## Gsdmc, Gasdermin-C in Mus musculus

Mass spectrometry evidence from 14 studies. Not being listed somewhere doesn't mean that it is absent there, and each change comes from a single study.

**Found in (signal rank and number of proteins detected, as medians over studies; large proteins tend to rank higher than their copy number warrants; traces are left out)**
* saliva — rank 450 of 2700 (1 study)
* paw skin — rank 1000 of 6900 (2 studies)
* colon (Mus musculus with Citrobacter rodentium) — rank 1500 of 4700 (1 study)
* forepaw — rank 1600 of 3500 (1 study)
* back skin — rank 1700 of 3600 (1 study)
* skin — rank 2200 of 5500 (2 studies, 1100 to 3300)
* stomach — rank 2600 of 7700 (3 studies, 1900 to 3400)
* B16-F10 cells — rank 4900 of 7400 (1 study)

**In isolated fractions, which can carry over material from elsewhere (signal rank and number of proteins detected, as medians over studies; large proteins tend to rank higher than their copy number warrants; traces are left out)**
* striatum, synaptosomes — rank 2300 of 7800 (1 study)

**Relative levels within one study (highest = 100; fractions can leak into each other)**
* paw skin 100

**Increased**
* single pre-implantation mouse embryos | mTOR inhibitor (5 days) vs normal E4.5 | 2.4× (n=4)
* forepaws of mice | RDEB vs wild type, 3-4 weeks old | 11× (n=3)
* forepaws of mice | RDEB vs wild type, 10 weeks old | 3.6× (n=3)
* back skin of adult mice | imiquimod with vehicle gel vs vehicle gel only | 4.2× (n=6)

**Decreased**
* allograft tumors of mouse melanoma cells grown in C57BL/6 mice | Ndufs4 knockout vs non-targeting control | 1.6× (n=4)